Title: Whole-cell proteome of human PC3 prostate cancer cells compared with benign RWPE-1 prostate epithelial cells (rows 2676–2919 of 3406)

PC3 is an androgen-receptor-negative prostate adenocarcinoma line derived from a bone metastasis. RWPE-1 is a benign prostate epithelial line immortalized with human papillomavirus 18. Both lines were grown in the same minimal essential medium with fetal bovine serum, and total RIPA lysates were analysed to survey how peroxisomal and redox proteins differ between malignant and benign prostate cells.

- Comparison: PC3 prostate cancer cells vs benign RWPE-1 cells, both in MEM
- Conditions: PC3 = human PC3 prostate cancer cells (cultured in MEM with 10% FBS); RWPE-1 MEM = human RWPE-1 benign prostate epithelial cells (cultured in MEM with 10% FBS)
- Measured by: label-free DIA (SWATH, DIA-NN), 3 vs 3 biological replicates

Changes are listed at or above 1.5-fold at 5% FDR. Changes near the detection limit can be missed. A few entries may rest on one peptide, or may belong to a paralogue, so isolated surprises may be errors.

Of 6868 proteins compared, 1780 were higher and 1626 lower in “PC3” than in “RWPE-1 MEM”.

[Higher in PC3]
- HCCS; 1.8x, 3/3 agree, q=2e-05
- NDC80; 1.8x, 3/3 agree, q=0.0001
- COTL1; 1.8x, 3/3 agree, q=8e-05
- AURKB; 1.8x, 3/3 agree, q=0.0003
- TUT4; 1.8x, 3/3 agree, q=8e-06
- ARHGAP27; 1.8x, 3/3 agree, q=0.01
- DLG5; 1.8x, 3/3 agree, q=0.0001
- SORL1; 1.8x, 3/3 agree, q=0.0003
- MEX3C; 1.8x, 3/3 agree, q=0.0006
- ACTB/ACTG1; 1.8x, 3/3 agree, q=6e-06
- AP2A1; 1.8x, 3/3 agree, q=1e-05
- DNAJB2; 1.8x, 3/3 agree, q=0.0003
- SLC35B2; 1.8x, 3/3 agree, q=1e-05
- KPNB1; 1.8x, 3/3 agree, q=2e-06
- RER1; 1.8x, 3/3 agree, q=2e-06
- NR2F2; 1.8x, 3/3 agree, q=8e-05
- PAAF1; 1.8x, 3/3 agree, q=0.0004
- FHIP2B; 1.8x, 3/3 agree, q=0.009
- KPNA2; 1.8x, 3/3 agree, q=6e-06
- KIF22; 1.8x, 3/3 agree, q=0.0001
- CLN5; 1.8x, 3/3 agree, q=0.009
- OBSL1; 1.8x, 3/3 agree, q=0.002
- WDR44; 1.8x, 3/3 agree, q=1e-05
- GIGYF1; 1.8x, 3/3 agree, q=0.002
- SYVN1; 1.8x, 3/3 agree, q=6e-05
- SNX7; 1.8x, 3/3 agree, q=0.0002
- BCR; 1.8x, 3/3 agree, q=0.005
- ARSA; 1.8x, 3/3 agree, q=0.0002
- NUSAP1; 1.8x, 3/3 agree, q=0.0004
- SNX17; 1.8x, 3/3 agree, q=0.0002
- MTERF3; 1.8x, 3/3 agree, q=0.0001
- PCM1; 1.8x, 3/3 agree, q=0.0009
- INCENP; 1.8x, 3/3 agree, q=0.03
- IRF3; 1.8x, 3/3 agree, q=8e-05
- MTPN; 1.8x, 3/3 agree, q=0.001
- KRT8; 1.8x, 3/3 agree, q=0.002
- SCIN; 1.8x, 3/3 agree, q=0.0004
- MKLN1; 1.8x, 3/3 agree, q=0.0009
- TSC22D1; 1.8x, 3/3 agree, q=0.003
- LAMA3; 1.8x, 3/3 agree, q=0.0005
- VPS39; 1.8x, 3/3 agree, q=0.0004
- RAB43; 1.8x, 3/3 agree, q=0.0003
- NAA20; 1.8x, 3/3 agree, q=6e-05
- BLOC1S3; 1.8x, 3/3 agree, q=0.0001
- KDM5C; 1.8x, 3/3 agree, q=0.0001
- BAD; 1.8x, 3/3 agree, q=0.0003
- PALMD; 1.8x, 3/3 agree, q=0.005
- ITPR3; 1.8x, 3/3 agree, q=0.0005
- VPS53; 1.8x, 3/3 agree, q=3e-05
- ABHD5; 1.8x, 3/3 agree, q=0.02
- AKT2; 1.8x, 3/3 agree, q=3e-05
- RPP25L; 1.8x, 3/3 agree, q=0.0001
- TBC1D13; 1.8x, 3/3 agree, q=0.0002
- CUL5; 1.8x, 3/3 agree, q=2e-05
- HIRA; 1.8x, 3/3 agree, q=0.05
- UBE2E2; 1.8x, 3/3 agree, q=0.0001
- KNTC1; 1.8x, 3/3 agree, q=0.0001
- SSH3; 1.8x, 3/3 agree, q=4e-05
- AURKA; 1.8x, 3/3 agree, q=0.0003
- THEM6; 1.8x, 3/3 agree, q=4e-06
- MTMR12; 1.8x, 3/3 agree, q=0.0008
- PAM; 1.7x, 3/3 agree, q=0.0002
- TSC22D2; 1.7x, 3/3 agree, q=0.002
- SLC67A1; 1.7x, 3/3 agree, q=9e-06
- SCYL2; 1.7x, 3/3 agree, q=1e-05
- RBM3; 1.7x, 3/3 agree, q=0.0001
- EXOC5; 1.7x, 3/3 agree, q=4e-05
- NME6; 1.7x, 3/3 agree, q=0.009
- PRMT9; 1.7x, 3/3 agree, q=0.005
- MAPK1; 1.7x, 3/3 agree, q=4e-05
- MFSD10; 1.7x, 3/3 agree, q=5e-05
- KIAA1191; 1.7x, 3/3 agree, q=0.01
- VPS13C; 1.7x, 3/3 agree, q=0.0003
- RAB6D/RAB6C; 1.7x, 3/3 agree, q=0.001
- BTBD2; 1.7x, 3/3 agree, q=0.009
- SLC25A22; 1.7x, 3/3 agree, q=8e-06
- CDC37; 1.7x, 3/3 agree, q=2e-05
- STARD7; 1.7x, 3/3 agree, q=0.0002
- KCTD15; 1.7x, 3/3 agree, q=0.004
- NUDT2; 1.7x, 3/3 agree, q=0.0002
- USP46; 1.7x, 3/3 agree, q=0.0001
- SNX27; 1.7x, 3/3 agree, q=7e-05
- SLC25A32; 1.7x, 3/3 agree, q=8e-05
- ATP6V0A2; 1.7x, 3/3 agree, q=0.0001
- ATG12; 1.7x, 3/3 agree, q=0.01
- IREB2; 1.7x, 3/3 agree, q=0.0009
- SMYD5; 1.7x, 3/3 agree, q=3e-05
- CSRP2; 1.7x, 3/3 agree, q=0.0006
- SLC25A30; 1.7x, 3/3 agree, q=0.007
- TRAPPC2/TRAPPC2B; 1.7x, 3/3 agree, q=0.03
- TRIM24; 1.7x, 3/3 agree, q=0.01
- SLC25A1; 1.7x, 3/3 agree, q=8e-06
- GNS; 1.7x, 3/3 agree, q=4e-05
- DNM3; 1.7x, 3/3 agree, q=7e-06
- GRN; 1.7x, 3/3 agree, q=4e-05
- HLA-B; 1.7x, 3/3 agree, q=1e-05
- CKAP2; 1.7x, 3/3 agree, q=0.003
- UGGT2; 1.7x, 3/3 agree, q=0.002
- CHMP4A; 1.7x, 3/3 agree, q=0.0001
- ICOSLG; 1.7x, 3/3 agree, q=0.001
- CDCA8; 1.7x, 3/3 agree, q=0.007
- CRYZL1; 1.7x, 3/3 agree, q=0.0004
- LIPK; 1.7x, 3/3 agree, q=0.002
- KIF14; 1.7x, 3/3 agree, q=0.005
- PYCR3; 1.7x, 3/3 agree, q=0.0002
- PIGX; 1.7x, 3/3 agree, q=0.002
- JUN; 1.7x, 3/3 agree, q=0.003
- SGPL1; 1.7x, 3/3 agree, q=4e-06
- ATG2A; 1.7x, 3/3 agree, q=0.002
- LDHA; 1.7x, 3/3 agree, q=6e-06
- CHM; 1.7x, 3/3 agree, q=9e-05
- USE1; 1.7x, 3/3 agree, q=3e-05
- FNBP1; 1.7x, 3/3 agree, q=0.002
- ACSL4; 1.7x, 3/3 agree, q=2e-05
- KLC2; 1.7x, 3/3 agree, q=9e-05
- RBIS; 1.7x, 3/3 agree, q=0.0002
- SEC62; 1.7x, 3/3 agree, q=5e-05
- LNPK; 1.7x, 3/3 agree, q=2e-05
- MSRA; 1.7x, 3/3 agree, q=0.0001
- APAF1; 1.7x, 3/3 agree, q=0.002
- ZNF326; 1.7x, 3/3 agree, q=0.001
- TMED4; 1.7x, 3/3 agree, q=1e-05

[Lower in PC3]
- DICER1; 1.6x, 3/3 agree, q=0.02
- KARS1; 1.6x, 3/3 agree, q=6e-05
- POLR2M; 1.6x, 3/3 agree, q=0.001
- THRAP3; 1.6x, 3/3 agree, q=2e-05
- HDHD3; 1.6x, 3/3 agree, q=0.0001
- RB1CC1; 1.6x, 2/2 agree, q=0.02
- CDK5RAP1; 1.6x, 3/3 agree, q=0.003
- SYBU; 1.6x, 3/3 agree, q=0.0005
- SNRNP70; 1.6x, 3/3 agree, q=0.0002
- SPAG7; 1.6x, 3/3 agree, q=0.0003
- DUS2; 1.6x, 3/3 agree, q=0.001
- NSA2; 1.6x, 3/3 agree, q=0.0005
- GTF2A1; 1.6x, 3/3 agree, q=0.0006
- TRMT1L; 1.6x, 3/3 agree, q=0.0002
- GHDC; 1.6x, 2/2 agree, q=0.02
- ERCC1; 1.6x, 2/2 agree, q=0.01
- PRPF18; 1.6x, 3/3 agree, q=0.0005
- OSBPL5; 1.6x, 3/3 agree, q=0.0004
- DNAJC19; 1.6x, 3/3 agree, q=1e-05
- TAF4; 1.6x, 3/3 agree, q=0.002
- MPHOSPH10; 1.6x, 3/3 agree, q=0.0002
- NVL; 1.6x, 3/3 agree, q=0.0003
- KLF5; 1.6x, 3/3 agree, q=0.002
- SUGT1; 1.6x, 3/3 agree, q=7e-05
- RBM27; 1.6x, 3/3 agree, q=2e-05
- MRPL46; 1.6x, 3/3 agree, q=0.0001
- EEF1B2; 1.6x, 3/3 agree, q=6e-05
- HIP1R; 1.6x, 3/3 agree, q=0.0001
- SLAIN2; 1.6x, 3/3 agree, q=8e-05
- POP7; 1.6x, 3/3 agree, q=0.002
- MRPL44; 1.6x, 3/3 agree, q=4e-05
- TOR4A; 1.6x, 3/3 agree, q=0.03
- COA6; 1.6x, 3/3 agree, q=0.002
- COMMD3; 1.6x, 3/3 agree, q=8e-05
- CES2; 1.6x, 3/3 agree, q=0.0002
- LYSMD1; 1.6x, 2/2 agree, q=0.04
- TPM2; 1.6x, 3/3 agree, q=0.01
- SSX2IP; 1.6x, 3/3 agree, q=0.006
- UCHL3; 1.6x, 3/3 agree, q=3e-05
- POP4; 1.6x, 3/3 agree, q=0.0001
- DIMT1; 1.6x, 3/3 agree, q=0.0001
- NELFCD; 1.6x, 3/3 agree, q=0.0001
- RPL29; 1.6x, 3/3 agree, q=0.0001
- PANK3; 1.6x, 3/3 agree, q=0.001
- RAB32; 1.6x, 3/3 agree, q=1e-05
- APPBP2; 1.6x, 3/3 agree, q=0.03
- CSTF3; 1.6x, 3/3 agree, q=2e-05
- LAMB3; 1.6x, 3/3 agree, q=0.0004
- SNX33; 1.6x, 3/3 agree, q=0.002
- OXA1L; 1.6x, 3/3 agree, q=0.0005
- CTNNBL1; 1.6x, 3/3 agree, q=8e-05
- HADH; 1.6x, 3/3 agree, q=1e-05
- SRSF11; 1.6x, 3/3 agree, q=0.003
- BASP1; 1.6x, 3/3 agree, q=0.0001
- RABGGTA; 1.6x, 3/3 agree, q=2e-05
- ACADM; 1.6x, 3/3 agree, q=3e-05
- RBM17; 1.6x, 3/3 agree, q=1e-05
- NT5C3B; 1.6x, 3/3 agree, q=0.0004
- WDR77; 1.6x, 3/3 agree, q=2e-05
- PLRG1; 1.6x, 3/3 agree, q=4e-05
- AGPAT5; 1.6x, 3/3 agree, q=0.0005
- TOPBP1; 1.6x, 3/3 agree, q=0.01
- SLU7; 1.6x, 3/3 agree, q=0.01
- NHERF1; 1.6x, 3/3 agree, q=5e-05
- CARS2; 1.6x, 3/3 agree, q=0.0001
- WDR74; 1.6x, 3/3 agree, q=0.006
- SASH1; 1.6x, 3/3 agree, q=0.004
- PHB1; 1.6x, 3/3 agree, q=2e-05
- POLR1E; 1.6x, 3/3 agree, q=0.0003
- WDR73; 1.6x, 3/3 agree, q=0.006
- FAM185A; 1.6x, 2/2 agree, q=0.05
- CIAO3; 1.6x, 3/3 agree, q=0.0002
- UQCRC2; 1.6x, 3/3 agree, q=6e-06
- HARS1; 1.6x, 3/3 agree, q=4e-05
- HNRNPR; 1.6x, 3/3 agree, q=0.0002
- ARFIP1; 1.6x, 3/3 agree, q=1e-05
- HIBCH; 1.6x, 3/3 agree, q=3e-05
- GFM2; 1.6x, 3/3 agree, q=5e-05
- NIPBL; 1.6x, 3/3 agree, q=0.0008
- RABGGTB; 1.6x, 3/3 agree, q=0.0002
- NAA15; 1.6x, 3/3 agree, q=1e-05
- NUTF2; 1.6x, 3/3 agree, q=2e-05
- RHOT2; 1.6x, 3/3 agree, q=4e-05
- ZBTB4; 1.6x, 3/3 agree, q=0.02
- TMEM160; 1.6x, 3/3 agree, q=0.0002
- MPP7; 1.6x, 3/3 agree, q=0.003
- AGTPBP1; 1.6x, 2/2 agree, q=0.04
- UTP25; 1.6x, 3/3 agree, q=7e-05
- MEPCE; 1.6x, 3/3 agree, q=0.0003
- GTPBP10; 1.6x, 3/3 agree, q=6e-05
- SMC1A; 1.6x, 3/3 agree, q=5e-05
- CUL4A; 1.6x, 3/3 agree, q=0.0004
- KNOP1; 1.6x, 3/3 agree, q=0.01
- FARS2; 1.6x, 3/3 agree, q=0.003
- HMOX1; 1.6x, 3/3 agree, q=0.008
- PMPCB; 1.6x, 3/3 agree, q=1e-05
- SLC9A1; 1.6x, 3/3 agree, q=0.0005
- PHB2; 1.6x, 3/3 agree, q=7e-05
- MRPL54; 1.6x, 3/3 agree, q=0.003
- RFC2; 1.6x, 3/3 agree, q=1e-05
- SIRT6; 1.6x, 3/3 agree, q=0.002
- TRIM26; 1.6x, 3/3 agree, q=0.0002
- CPPED1; 1.6x, 3/3 agree, q=0.0009
- PIGK; 1.6x, 3/3 agree, q=0.0004
- ZGPAT; 1.6x, 3/3 agree, q=0.0001
- POU2F1; 1.6x, 3/3 agree, q=0.01
- RAB11A; 1.6x, 3/3 agree, q=0.002
- WAC; 1.6x, 3/3 agree, q=0.003
- RBM26; 1.6x, 3/3 agree, q=1e-05
- GDE1; 1.6x, 3/3 agree, q=0.0009
- BCL9L; 1.6x, 3/3 agree, q=0.001
- NOP9; 1.6x, 3/3 agree, q=5e-05
- EZR; 1.6x, 3/3 agree, q=7e-05
- ZMYND8; 1.6x, 3/3 agree, q=0.0002
- SEMA3C; 1.6x, 3/3 agree, q=0.0003
- SNRPGP15/SNRPG; 1.6x, 3/3 agree, q=0.0007
- GLRX5; 1.6x, 3/3 agree, q=6e-05
- MRPL9; 1.6x, 3/3 agree, q=9e-05
- RFC4; 1.6x, 3/3 agree, q=2e-05
- MT-ATP6; 1.6x, 3/3 agree, q=0.0001
- NFYB; 1.6x, 3/3 agree, q=0.0006
- IQGAP1; 1.6x, 3/3 agree, q=2e-05